**CD630_14570 – GTP cyclohydrolase 1 type 2 homolog in Clostridioides difficile**

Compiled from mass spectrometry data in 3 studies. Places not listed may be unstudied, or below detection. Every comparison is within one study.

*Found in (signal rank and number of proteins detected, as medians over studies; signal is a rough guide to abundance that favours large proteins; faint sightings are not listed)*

• cultured cells | no. 670 of 1300 (2 studies, 590 to 750)
• cultured cells (Clostridioides difficile with Agathobacter rectalis) | no. 980 of 1700 (1 study)

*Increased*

• co-culture with Agathobacter rectalis vs mono-culture — Clostridioides difficile 630 grown anaerobically in mGAM medium — 2-fold (n=4)